## BAG5 – BAG family molecular chaperone regulator 5, Homo sapiens [Q9UL15] (entries 1 to 281 of 563)

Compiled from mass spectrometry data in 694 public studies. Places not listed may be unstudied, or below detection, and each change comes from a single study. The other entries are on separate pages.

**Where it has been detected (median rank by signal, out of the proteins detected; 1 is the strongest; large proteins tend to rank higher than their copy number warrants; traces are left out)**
- COR-L24 cells	#820 of 8500 (1 study)
- colon cancer cells	#900 of 6100 (1 study)
- sperm	#590 of 2600 (9 studies, middle half 520 to 1200)
- Merkel cell carcinoma xenograft tumor (Homo sapiens with Mus musculus)	#1200 of 11000 (1 study)
- LM2 cells	#1300 of 7400 (1 study)
- NALM-6 cells	#1500 of 8100 (1 study)
- SCaBER cells	#1300 of 5400 (1 study)
- KYSE-270 cells	#1600 of 8300 (1 study)
- blood platelets	#1100 of 3700 (2 studies, 1000 to 1100)
- tumor interstitial fluid	#860 of 2200 (1 study)
- PeTa cells	#1100 of 3700 (1 study)
- 1321N1 cells	#2000 of 11000 (1 study)
- cardiac organoids	#1600 of 6600 (1 study)
- seminal plasma	#540 of 780 (1 study)
- MCF7-TR cells	#1100 of 3100 (1 study)
- HaCaT cells (Homo sapiens with Human alphaherpesvirus 1)	#1500 of 5800 (1 study)
- semen	#840 of 1800 (1 study)
- cultured breast cell line	#1700 of 6900 (1 study)
- SK-MEL-28 cells	#2200 of 11000 (1 study)
- renal proximal tubular epithelial cells	#1900 of 7500 (1 study)
- SW480 and SW620 cells	#1300 of 3700 (1 study)
- synovial membrane	#1900 of 7000 (1 study)
- renal proximal tubular epithelial cells (Homo sapiens with BK polyomavirus)	#1900 of 7500 (1 study)
- prostate tumor orthograft (Homo sapiens with Mus musculus)	#1200 of 3000 (1 study)
- MAST109 cells	#2200 of 8700 (1 study)
- testis	#1700 of 5700 (1 study)
- GSC456 glioblastoma stem cells	#1900 of 7000 (1 study)
- LS180 cells	#2400 of 11000 (1 study)
- TT cells	#2100 of 8100 (1 study)
- SEM cells	#2100 of 8100 (1 study)
- urothelial cells	#2100 of 7500 (1 study)
- Mast97 cells	#2200 of 8700 (1 study)
- NCM460 cells	#870 of 1300 (1 study)
- urothelial cells (Homo sapiens with BK polyomavirus)	#2100 of 7500 (1 study)
- WaGa cells (Homo sapiens with Merkel cell polyomavirus)	#1600 of 4200 (1 study)
- iPSC-derived macrophages	#2100 of 7200 (2 studies, 1500 to 2600)
- HFFF-TERT fibroblasts (Homo sapiens with human cytomegalovirus)	#1800 of 5800 (1 study)
- MelJuSo cells	#2000 of 6700 (1 study)
- OECM-1 cells	#2000 of 6700 (1 study)
- pancreatic cancer cell lines	#1500 of 3500 (1 study)
- GP2d cells	#1900 of 6200 (1 study)
- Flp-In 293 cells	#2200 of 7700 (1 study)
- HMC3 cells	#2200 of 8100 (2 studies, 1800 to 2600)
- JJN-3 cells	#2300 of 8400 (1 study)
- fibroblasts (Homo sapiens with Human betaherpesvirus 5)	#2100 of 6900 (1 study)
- RT-112 cells	#1300 of 2600 (1 study)
- EBC-1 cells	#2200 of 7100 (1 study)
- MCF-7 cells	#2100 of 6400 (21 studies, middle half 1900 to 2900)
- organotypic epidermis	#2200 of 6700 (1 study)
- AML cells	#2000 of 5800 (2 studies, 1500 to 2600)
- MCF7 and T47D cells	#2300 of 7400 (1 study)
- Ramos cells	#2000 of 5500 (4 studies, 1600 to 2600)
- A549-hACE2 cells (Homo sapiens with Severe acute respiratory syndrome coronavirus 2)	#2200 of 6700 (1 study)
- Ewing sarcoma cells	#2300 of 7300 (1 study)
- osteosarcoma cells	#2300 of 7100 (1 study)
- femoral artery	#1600 of 3600 (1 study)
- PSN1 cells	#2500 of 8900 (1 study)
- KCNR cells	#2500 of 8700 (1 study)
- A549-hACE2 cells	#2300 of 6700 (1 study)
- NCI-H929 cells	#2600 of 8500 (1 study)
- urothelial tumor cells	#1700 of 3700 (1 study)
- SET-2 cells	#2200 of 5900 (1 study)
- MKL-1 cells (Homo sapiens with Merkel cell polyomavirus)	#1800 of 3900 (1 study)
- iPSC-derived neuronal cells	#2500 of 7600 (1 study)
- pancreatic neuroendocrine neoplasm	#2400 of 7000 (1 study)
- 1BR3-hTERT cells	#2500 of 7400 (1 study)
- RC-K8 cells	#2500 of 7800 (1 study)
- neural progenitor cells	#2500 of 7300 (3 studies, 1900 to 3300)
- SU.86.86 cells	#2600 of 7900 (1 study)
- RKO cells	#2400 of 6500 (6 studies, 1800 to 3500)
- peripheral blood mononuclear cells	#2300 of 6100 (4 studies, 2100 to 2500)
- fibroblasts	#2500 of 7300 (3 studies, 2300 to 4500)
- TIG-3 cells	#2400 of 6700 (1 study)
- imBMEP-A cells	#1800 of 3500 (1 study)
- prefrontal cortex	#2800 of 8500 (1 study)
- HPAC cells	#2300 of 6100 (1 study)
- fibroblasts (Homo sapiens with human cytomegalovirus)	#2400 of 6600 (1 study)
- SW48 cells	#1700 of 3400 (1 study)
- cerebral organoids	#2400 of 6500 (6 studies, 1400 to 3400)
- colorectal cancer organoids	#2400 of 6300 (2 studies, 1900 to 2900)
- mesenchymal stem cells	#2500 of 6900 (2 studies, 2400 to 2600)
- Ewing sarcoma xenograft tumors (Homo sapiens with Mus musculus)	#2200 of 5600 (1 study)
- HEK293T cells (Homo sapiens with Severe acute respiratory syndrome coronavirus 2)	#2200 of 5200 (1 study)
- KG-1a cells	#2300 of 6000 (1 study)
- fibroblasts (Homo sapiens with Murine respirovirus)	#2600 of 7300 (1 study)
- U-87 MG cells	#2700 of 7900 (2 studies, 2500 to 2900)
- BxPC-3 cells	#1800 of 3400 (2 studies)
- CD34+ hematopoietic stem/progenitor cells	#2500 of 7000 (1 study)
- NCI-H1568 cells	#2600 of 7200 (1 study)
- placenta barrier model	#2600 of 7000 (1 study)
- telencephalic organoids	#2400 of 5900 (1 study)
- mobilized peripheral blood CD34+ cells	#2800 of 8300 (1 study)
- CCRF-CEM cells	#1900 of 3600 (1 study)
- A549 cells (Homo sapiens with Simian adenovirus Y25 with Severe acute respiratory syndrome coronavirus 2)	#2500 of 6400 (1 study)
- neurons	#2400 of 5800 (1 study)
- mammary epithelial and breast cancer cell lines	#2000 of 4300 (1 study)
- urothelial tumoroids	#1900 of 3800 (1 study)
- ARPE-19 cells	#2900 of 8300 (1 study)
- OCI-Ly1 cells	#2800 of 7900 (1 study)
- bronchoalveolar lavage fluid	#2100 of 4600 (1 study)
- skin organoid epidermis	#2600 of 7100 (1 study)
- LS174T cells	#2200 of 4700 (2 studies, 2000 to 2400)
- colorectal tumor	#3200 of 10000 (1 study)
- double-positive cells	#2400 of 5800 (1 study)
- LS1034 cells	#2800 of 7900 (1 study)
- conventional CD4+ T cells	#1700 of 3000 (1 study)
- colon mucosa	#2200 of 4900 (1 study)
- embryonic stem cells	#2900 of 8100 (4 studies, 2600 to 3200)
- HUVEC	#2800 of 7500 (4 studies, 2700 to 3900)
- PEER cells	#1900 of 3400 (1 study)
- KG-1 cells	#2500 of 6000 (1 study)
- cortical organoids	#2200 of 4800 (3 studies, 2000 to 3300)
- breast	#2700 of 7300 (1 study)
- cervical squamous cell carcinoma cells	#2600 of 6300 (1 study)
- NB1 cells	#2900 of 8300 (2 studies, 2200 to 3700)
- giant cell tumor of bone cells	#2700 of 7000 (1 study)
- Ishikawa cells	#2400 of 5400 (2 studies, 2200 to 2500)
- HLE-B3 cells	#2200 of 4600 (1 study)
- RPE-1 cells	#2200 of 4600 (1 study)
- KARPAS-45 cells	#1900 of 3400 (1 study)
- cardiac endothelial cells	#3000 of 8400 (1 study)
- low-grade serous ovarian carcinoma cell lines	#2400 of 5500 (1 study)
- pancreatic tumor	#3000 of 8200 (2 studies, 2800 to 3100)
- SW1990 cells	#2700 of 7000 (1 study)
- Burkitt lymphoma tumor	#2300 of 4900 (1 study)
- 2-cell embryo	#2500 of 6100 (1 study)
- iPSC-derived neurons	#2700 of 6800 (6 studies, 1600 to 3500)
- MEL202 R625G-DEG cells	#2900 of 7900 (1 study)
- T47D cells	#2400 of 5200 (6 studies, 1400 to 4500)
- hTERT RPE-1 cells	#2800 of 7100 (3 studies, 2700 to 2900)
- regulatory T cells	#1800 of 3100 (1 study)
- hematopoietic stem cells	#1900 of 3500 (1 study)
- skin-derived mast cells	#2100 of 4100 (1 study)
- SiHa cells (Homo sapiens with Human papillomavirus type 16)	#2100 of 3900 (1 study)
- neutrophils	#2000 of 3800 (2 studies, 1300 to 2800)
- OCI cells	#1700 of 2600 (1 study)
- Kasumi-1 cells	#2400 of 5200 (2 studies, 2100 to 2700)
- BT-474 cells	#2600 of 5800 (4 studies, 1700 to 3100)
- soleus muscle	#2600 of 5800 (1 study)
- A549-ACE2 cells	#2700 of 6300 (1 study)
- T-REx-293 cells	#3200 of 8900 (1 study)
- leukemic stem/progenitor cells	#3000 of 7800 (1 study)
- OVCAR-8 cells	#2700 of 6300 (2 studies)
- pluripotent stem cells	#2500 of 5600 (1 study)
- PLB-985 cells	#2600 of 5900 (1 study)
- aortic endothelial cells	#3100 of 8600 (1 study)
- HL-60 cells	#2600 of 5700 (3 studies, 2300 to 3900)
- skin	#2100 of 3700 (3 studies, 2000 to 3000)
- adipocytes	#2100 of 3700 (2 studies, 1400 to 2800)
- bronchial epithelial cells	#2300 of 4600 (2 studies, 1500 to 3100)
- ERα-CALUX cells	#2300 of 4700 (1 study)
- blood outgrowth endothelial cells	#3100 of 8300 (1 study)
- frontal cortex	#2500 of 5300 (2 studies, 2000 to 3000)
- thymus	#1900 of 3100 (1 study)
- platelets	#2000 of 3500 (3 studies, 1900 to 2300)
- brain endothelial cells	#3200 of 8500 (1 study)
- microglia	#2900 of 7200 (1 study)
- perirhinal cortex	#2400 of 4900 (1 study)
- cerebellum	#2100 of 3800 (3 studies, 1500 to 2300)
- cancer cell lines	#2900 of 6900 (2 studies, 2400 to 3300)
- T24 cells	#3000 of 7700 (2 studies, 2400 to 3700)
- bone marrow mesenchymal stem cells	#2900 of 7100 (1 study)
- kidney tubular epithelial cells	#3300 of 9200 (1 study)
- MOLT-4 cells	#2600 of 5600 (2 studies, 2100 to 3100)
- articular chondrocytes	#3000 of 7200 (1 study)
- epidermis of skin equivalent	#2100 of 3700 (1 study)
- A549 cells (Homo sapiens with Human adenovirus C serotype 5)	#2600 of 5600 (1 study)
- PNT1A cells	#2600 of 5300 (1 study)
- memory T cells	#2600 of 5500 (1 study)
- OCI-AML2 cells	#2600 of 5200 (2 studies, 2500 to 2600)
- MDA-MB-231-LM2 cells	#2600 of 5600 (1 study)
- T2 cells	#2400 of 4700 (1 study)
- liver endothelial cells	#3300 of 8400 (1 study)
- SK-MEL-147 cells	#3200 of 8000 (1 study)
- U937 cells	#2700 of 5800 (5 studies, 2200 to 4100)
- Mono-Mac-6 cells	#2800 of 6000 (1 study)
- DLD-1 cells	#3100 of 7800 (4 studies, 2300 to 3400)
- SIG-M5 cells	#2700 of 5800 (1 study)
- BT-20 cells	#2800 of 6000 (2 studies, 2700 to 2800)
- skin fibroblasts	#2900 of 6400 (2 studies, 2200 to 3500)
- SH-SY5Y cells	#3100 of 7500 (11 studies, middle half 2700 to 4100)
- H441 cells	#3200 of 7700 (2 studies, 2200 to 4100)
- endothelial cells	#2400 of 4300 (1 study)
- 143B cells	#2400 of 4500 (1 study)
- osteoblasts	#3000 of 7100 (1 study)
- cholangiocytes	#3100 of 7500 (1 study)
- HFFF-TERT fibroblasts (Homo sapiens with Vaccinia virus)	#3000 of 6900 (2 studies, 2600 to 3400)
- pericytes	#2900 of 6500 (1 study)
- CD4+ T cells	#3200 of 7700 (2 studies, 2600 to 3800)
- KBM-7 cells	#3100 of 7500 (1 study)
- ME-1 cells	#2700 of 5800 (1 study)
- lung endothelial cells	#3300 of 8500 (1 study)
- pericytes (Homo sapiens with Human immunodeficiency virus 1 with Severe acute respiratory syndrome coronavirus 2)	#2900 of 6500 (1 study)
- CA1 region of hippocampus	#2600 of 5300 (1 study)
- HFFF-TERT fibroblasts	#3000 of 6900 (2 studies, 2600 to 3400)
- pancreatic duct-like organoids	#2600 of 5000 (2 studies, 2300 to 2800)
- synovial fibroblasts	#2800 of 6000 (1 study)
- Flp-In T-REx 293 cells	#3300 of 8300 (1 study)
- LNCaP AI cells	#3000 of 6700 (1 study)
- MCF10A cells	#3100 of 7200 (5 studies, 1900 to 3600)
- meibomian gland carcinoma cells	#2200 of 3800 (1 study)
- VCaP cells	#2900 of 6300 (2 studies, 2700 to 3100)
- HaCaT cells	#3100 of 7100 (4 studies, 1400 to 4000)
- HEL92.1.7 cells	#2800 of 5800 (1 study)
- glioblastoma cells	#3100 of 7200 (3 studies, 2900 to 3200)
- SKOV3-IP1 cells	#2900 of 6300 (1 study)
- MDA-MB-231 cells	#2800 of 5900 (17 studies, middle half 2500 to 3600)
- K562 cells	#3100 of 7000 (16 studies, middle half 2700 to 4100)
- MD55A3 cells	#3200 of 7700 (1 study)
- neural stem cells	#3400 of 8400 (2 studies, 3000 to 3700)
- tumor	#2900 of 6200 (1 study)
- kidney endothelial cells	#3400 of 8500 (1 study)
- Jurkat cells	#3000 of 6500 (13 studies, middle half 2600 to 3500)
- TEX cells	#3000 of 6800 (1 study)
- BLM cells	#3300 of 7700 (1 study)
- DAOY cells	#2900 of 5900 (2 studies, 2700 to 3000)
- CD3+ T cells	#2100 of 3100 (1 study)
- A2780 cells	#2600 of 5000 (2 studies, 1400 to 3800)
- C-28/I2 cells	#2300 of 3800 (1 study)
- BT-549 cells	#3100 of 7000 (3 studies, 2600 to 4100)
- iPS cells	#2400 of 4300 (3 studies, 2100 to 4200)
- RPMI-8226 cells	#2900 of 6200 (2 studies, 2700 to 3100)
- entorhinal cortex	#2600 of 4800 (1 study)
- coronary artery endothelial cells	#2600 of 4800 (2 studies, 2500 to 2600)
- HFFF2 cells (Homo sapiens with Human betaherpesvirus 5)	#3100 of 6800 (1 study)
- MM.1S cells	#3100 of 6800 (5 studies, 640 to 4800)
- iPSC-derived cortical neurons	#2800 of 5500 (2 studies, 2200 to 3400)
- SK-BR-3 cells	#2800 of 5700 (2 studies, 2600 to 3000)
- germinal vesicle oocytes	#2900 of 6000 (1 study)
- pericytes (Homo sapiens with Severe acute respiratory syndrome coronavirus 2)	#3000 of 6500 (1 study)
- monocytes	#2300 of 3900 (1 study)
- MM6 cells	#2900 of 5900 (1 study)
- colon organoids	#3300 of 7500 (1 study)
- NCI-H2030 cells	#3000 of 6500 (2 studies, 2800 to 3200)
- Hs 578T cells	#2800 of 5600 (2 studies, 2800 to 2900)
- AML blasts	#2900 of 5800 (2 studies, 2300 to 3500)
- peripheral blood leukemia cells	#2900 of 5700 (2 studies, 2700 to 3000)
- EGI-1 cells	#2900 of 5800 (1 study)
- SD-1 cells	#2900 of 5700 (1 study)
- H1299 cells	#3300 of 7500 (2 studies, 3200 to 3400)
- SK-OV-3 cells	#2400 of 3900 (3 studies, 1700 to 2400)
- lung	#2900 of 5800 (5 studies, 2200 to 4000)
- glioma stem cells	#3500 of 8500 (2 studies, 2200 to 4800)
- T-ALL cells	#3300 of 7500 (1 study)
- differentiated neural progenitor cells	#2900 of 5900 (1 study)
- diffuse intrinsic pontine glioma cells	#2400 of 3800 (1 study)
- retinal pigment epithelium	#3200 of 7100 (1 study)
- SUM159PT cells	#3000 of 6000 (4 studies, 2600 to 3300)
- SW620 cells	#3100 of 6700 (4 studies, 2200 to 3800)
- THP-1 macrophages	#2900 of 5500 (3 studies, 2000 to 3800)
- iPSC-derived endothelial cells	#3200 of 6700 (1 study)
- skeletal muscle myotubes	#2200 of 3300 (1 study)
- thyroid gland	#2400 of 4000 (1 study)
- bronchial epithelial cells (Homo sapiens with Severe acute respiratory syndrome coronavirus 2)	#2800 of 5400 (1 study)
- HCT116 cells	#3000 of 6000 (23 studies, middle half 2200 to 3600)
- A549 cells (Homo sapiens with Influenza A virus)	#3300 of 7100 (4 studies, 2500 to 3800)
- KM12L4a cells	#2900 of 5600 (1 study)
- stem cell-derived cerebral organoids	#2900 of 5600 (1 study)
- HEK293 Flp-In cells	#3600 of 8400 (1 study)
- liver	#3300 of 7000 (3 studies, 2200 to 4300)
- HEK293 cells	#3300 of 7200 (23 studies, middle half 3000 to 3900)
- LUHMES cells	#2700 of 4700 (2 studies, 2600 to 2800)
- patient-derived glioblastoma cells	#2500 of 4100 (1 study)
- esophagus	#2700 of 4700 (2 studies, 2300 to 3100)
- JeKo-1 cells	#2900 of 5500 (1 study)
- kidney	#2800 of 5200 (2 studies, 2600 to 3100)
- induced pluripotent stem cells	#3500 of 7800 (12 studies, middle half 3000 to 4100)
- NB4 cells	#2700 of 4900 (2 studies, 2500 to 3000)
- white matter	#2800 of 5200 (2 studies, 2300 to 3400)
- GAMG cells	#3300 of 7000 (2 studies, 2800 to 3800)
- UT-7 cells	#3000 of 5900 (1 study)
- OVCAR-3 cells	#3700 of 8700 (2 studies, 3300 to 4000)
- head and neck squamous cell carcinoma tumor	#3800 of 9200 (1 study)
- mature monocyte-derived dendritic cells	#2400 of 3800 (1 study)
- iPSC-derived neural cells	#3600 of 8300 (1 study)
- prostate cancer organoids	#3300 of 7100 (1 study)
- EOL-1 cells	#3000 of 5900 (1 study)
- A549-ACE2 cells (Homo sapiens with Severe acute respiratory syndrome coronavirus 2)	#3000 of 5700 (2 studies, 2500 to 3500)
- OCI-AML5 cells	#3000 of 5900 (1 study)
- RS4;11 cells	#3000 of 5800 (1 study)
- teratoma	#2300 of 3400 (1 study)